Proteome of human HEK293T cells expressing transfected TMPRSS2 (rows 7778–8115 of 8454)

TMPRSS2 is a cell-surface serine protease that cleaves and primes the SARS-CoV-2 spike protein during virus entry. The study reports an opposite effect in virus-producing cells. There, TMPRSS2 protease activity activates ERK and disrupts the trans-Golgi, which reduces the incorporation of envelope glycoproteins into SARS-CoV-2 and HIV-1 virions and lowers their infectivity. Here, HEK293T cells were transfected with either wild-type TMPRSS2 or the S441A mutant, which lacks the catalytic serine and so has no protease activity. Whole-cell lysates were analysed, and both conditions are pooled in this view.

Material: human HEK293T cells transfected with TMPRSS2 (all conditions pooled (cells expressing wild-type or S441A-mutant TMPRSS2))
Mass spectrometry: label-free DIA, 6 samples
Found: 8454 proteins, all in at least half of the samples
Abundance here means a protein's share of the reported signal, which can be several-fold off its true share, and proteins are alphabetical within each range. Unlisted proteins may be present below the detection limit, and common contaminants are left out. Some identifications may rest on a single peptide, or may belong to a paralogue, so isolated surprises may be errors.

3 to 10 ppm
ADGRL1
APH1A
BTG1
C1orf174
C1orf43
CBARP
CCPG1
CDH9
CDKN2D
CIB1
CLCN6
CMIP
COL4A5
CYP27C1
DLC1
DMD
EMB
ENDOG
FADS3
FAM136A
FBXW7
FKRP
GFOD2
GNB4
GNPTAB
GYG2
IPP
KMT5A
LATS2
MAP4K2
MDH1B
MEF2C
MGAT4B
MORF4L1
NBEAL2
NEU3
NFIL3
ODAD2
OGFOD3
PANK1
PAQR4
PHF19
PPP1R15A
PPP1R9A
PYROXD1
RETREG2
RFESD
RPP25L
RTL5
RUNX3/RUNX2
SH2D4A
SPIDR
STK36
TRIM37
TRIM62
TUSC1
ZBTB38
ZFTA
ZNF12
ZNF239
ZNF354A
ZNF589
ZNF708
ZNF710
ZNF711
ZXDA/ZXDB

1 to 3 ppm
ABCA3
ABCA7
ACOT11
ACVR2A
ACYP2
ADCK1
ADPRH
AGO4
ANAPC13
ANKRD12
ANKS6
AP1AR
ARHGAP39
ARHGAP42
ARNT2
ARV1
ASPHD2
ATF2
BBS10
BDP1
BFAR
BICRAL
BSCL2
BTBD2
BTF3
BTRC
CA5B
CCDC8
CDC25A
CDC42EP3
CDK20
CDT1
CENPW
CEP104
CFAP97
CHMP4C
CLK1
COP1
COQ3
CORO2B
CRLS1
CRPPA
CSPP1
CYP2U1
DDIT4
DENND5B
DHRSX
DIPK1B
DISP1
DMKN
DNAJC24
DPF1
DUS4L
DUSP11
EGR1
ELL3
EML5
EPOP
EZH1
FAM167A
FAM171A1
FAM219A
FAR2
FARP2
FASTK
FBXO17
FBXO2
FBXO33
FCGRT
FHIP2B
FIGN
FOXO4
FOXP1
G6PC3
GALNT12
GDPD3
GLI3
GNB2
GPM6A
GRID2IP
GTF2A2
GUCY1A1
HLA-DPB1
HMGCR
ICA1L
IDNK
IL1RAP
JAZF1
KIF17
KLHL23
KRTCAP2
KXD1
L1CAM
LCORL
LDLR
LGR4
LRCH4
LRRC4B
LXN
LZTS2
MAN2B2
MAP3K15
MAPKBP1
MARCHF7
MAST2
MBNL2
MDM1
MEIS3P1/MEIS3P2/MEIS3
METTL26
MIB2
MICAL2
MICU3
MIIP
MLLT10
MRNIP
MT1F
MTHFSD
MTUS1
NDST2
NFIB
NFKBIL1
NKX6-3
NLK
NMES1
NOTCH1
NR1H2
NR3C2
NRP2
NUDT18
OGFOD2
OTX2
PABIR2
PANX1
PCGF6
PCSK6
PDE10A
PELI1
PEX13
PHF1
PHLPP1
PLCB2
PLCH1
PLEKHG1
PLEKHG3
PLK4
PLXNB1
PMS1
POM121
PPDPF
PPP1R15B
PPP1R16A
PPP1R3G
PRDM11
PRDM6
PRRX1
PTX3
PWWP3A
PXDC1
RAB30
RAB9B
RANGRF
RBL2
RBM41
RC3H2
RDH12
RELB
RGL2
RGS12
RGS20
RIC1
RIGI
RIMS3
RND3
RNF216
RNF26
ROBO2
RPGR
RRAGD
RTN3
RTN4R
RUSF1
RXYLT1
S100A16
S100P
SCMH1
SDCCAG8
SELENOS
SEMA7A
SENP8
SETD1B
SGSM3
SH3BGRL3
SH3RF3
SLC25A53
SLC29A2
SLC35F6
SLC38A2
SLC8B1
SLF1
SLX4IP
SOS2
SOWAHC
SPATA2
SPATC1L
SPIN2B
SPIN4
SPPL2B
SRRD
SSX1
STARD5
STEAP2
STXBP6
SV2A
SYNGR3
SYNM
TAB3
TAGLN
TATDN3
TBX3
TCEAL1
TCHP
TEC
TENT4A
TEX261
TGFB1I1
TGIF1
THAP4
TIMM29
TMEM14C
TMEM231
TMEM41B
TMOD2
TNFAIP8L1
TNRC6C
TOLLIP
TOMM40L
TRAF4
TRERF1
TRIM10
TRIM23
TYSND1
UBASH3A
UBE3D
UVSSA
WDFY2
ZBED3
ZBTB26
ZBTB4
ZBTB48
ZDHHC16
ZFHX2
ZFHX3
ZFP30
ZNF142
ZNF200
ZNF202
ZNF217
ZNF226
ZNF3
ZNF324
ZNF391
ZNF397
ZNF410
ZNF516
ZNF529
ZNF655
ZNF70
ZNF852
ZNRF2
ZSCAN12
ZSCAN20
ZSWIM9